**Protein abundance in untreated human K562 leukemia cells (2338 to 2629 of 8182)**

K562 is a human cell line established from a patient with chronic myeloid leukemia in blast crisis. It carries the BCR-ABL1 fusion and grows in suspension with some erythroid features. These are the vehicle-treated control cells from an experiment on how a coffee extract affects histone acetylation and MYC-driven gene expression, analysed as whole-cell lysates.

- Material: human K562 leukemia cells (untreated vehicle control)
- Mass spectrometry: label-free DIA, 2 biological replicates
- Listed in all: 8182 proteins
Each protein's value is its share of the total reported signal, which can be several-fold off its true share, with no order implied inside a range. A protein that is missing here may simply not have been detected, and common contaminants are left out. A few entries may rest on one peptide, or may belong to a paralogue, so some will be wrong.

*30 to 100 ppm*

- AAMDC
- ABCC1
- ABHD16A
- ACOX1
- ACSF2
- ACSS2
- ADISSP
- AGO2
- AHCTF1
- AIP
- ANAPC1
- ANKHD1
- ANKRD26
- ARFGEF1
- ARHGAP19
- ARHGDIB
- ARID3A
- ARMC1
- ARMC10
- ARMCX3
- ASXL1
- ATAD2
- ATAD2B
- ATF6B
- ATG5
- ATL3
- ATP6V0A1
- ATP6V0D1
- ATRX
- B3GAT3
- B4GALT3
- BAG5
- BCL2L1
- BCS1L
- BLVRA
- BOP1
- BRD4
- CA13
- CAPN2
- CAPN7
- CCDC134
- CCDC43
- CCNK
- CCNL2
- CCZ1B/CCZ1
- CDC34
- CDKN2AIP
- CHD1
- CHD1L
- CHD2
- CHPF
- CLASP1
- CLPB
- CNOT7
- CNP
- CNTRL
- COG5
- COIL
- CPD
- CREG1
- CRLF3
- CRTAP
- CSNK1A1
- CSNK2A2
- CTH
- CWC22
- CZIB
- DAPK1
- DBR1
- DCAF1
- DCUN1D1
- DDHD2
- DDR1
- DDX10
- DDX24
- DDX27
- DDX50
- DDX52
- DDX54
- DENR
- DEPDC1B
- DFFB
- DHX16
- DIP2B
- DOCK7
- EIF4EBP1
- ENOPH1
- EPHX1
- ERC1
- ERCC2
- ERCC6
- ESF1
- EXOC4
- FAM20B
- FAM91A1
- FANCB
- FANCI
- FBH1
- FMNL1
- FN3KRP
- FOXK2
- FTSJ3
- FUNDC2
- GADD45GIP1
- GALNT6
- GAN
- GATAD2A
- GCC2
- GLUL
- GNA13
- GOLGA1
- GOLGA3
- GOLIM4
- GPATCH1
- GPKOW
- GPN1
- GRK2
- GSK3A
- GTPBP10
- H1-10
- HADHB
- HASPIN
- HDGFL2
- HEBP2
- HJURP
- HM13
- HS1BP3
- HYPK
- IMPA1
- INCENP
- ITPR3
- KDM3B
- KLC1
- LAMB1
- LAS1L
- LGR4
- LIG3
- LIN28B
- LNPK
- LRBA
- LTBP4
- MAP2K1
- MARCKS
- MAVS
- MCRS1
- MDC1
- MED1
- METTL3
- MFN1
- MGME1
- MICAL2
- MNAT1
- MRPL14
- MRPL17
- MRPS2
- MSI2
- NARS2
- NBN
- NCOA3
- NDUFAF7
- NDUFB9
- NDUFS4
- NDUFS6
- NDUFV1
- NEDD8
- NEK2
- NELFB
- NEU1
- NMD3
- NOL11
- NOL9
- NOSIP
- NPC2
- NRBP1
- NUCB1
- NUP153
- OGA
- OXSM
- PACS1
- PAK1
- PAK1IP1
- PARD6B
- PDXK
- PEAK1
- PES1
- PFKFB2
- PGM3
- PHB1
- PHF14
- PHF8
- PI4KA
- PIEZO1
- PIP4K2C
- PLEKHA2
- POGLUT1
- POLA1
- POLR1D
- POLR3G
- PPIH
- PPIL2
- PPP1R7
- PPP1R8
- PPP3CA
- PRKAA1
- PSMD11
- PSMD12
- PTPN23
- PURA
- RABEP1
- RABL6
- RASA1
- RBM17
- RBM7
- REXO2
- RGS10
- RMND5A
- RNASEH2C
- RNF123
- RPE
- RPF2
- RPL35
- RPS26
- RSAD1
- RUSF1
- SALL2
- SCAF4
- SCAF8
- SEC24A
- SERPINB9
- SETDB1
- SHARPIN
- SLC27A4
- SLC29A1
- SLTM
- SMARCB1
- SMG6
- SNRPD2
- SNRPE
- SNUPN
- SNX30
- SPEN
- SRCAP
- SRP54
- STAM
- STARD8
- STK24
- STX8
- SURF2
- SYMPK
- TAB2
- TAL1
- TARBP2
- TARS2
- TBC1D9B
- TBCC
- TCEAL4
- TCTN3
- TES
- TFIP11
- THG1L
- THNSL1
- TIMM8A
- TM9SF3
- TMED1
- TNPO3
- TOR3A
- TPD52L2
- TRIM33
- TRPV2
- TSC2
- TTLL4
- UBE3C
- UBR1
- UBXN7
- USP1
- USP16
- USP22
- USP27X
- UTP4
- VAT1
- VPS11
- VPS41
- VRK1
- WBP2
- WDCP
- WDR48
- WNK4
- WRN
- XPR1
- YARS2
- ZFAND6
- ZMYM4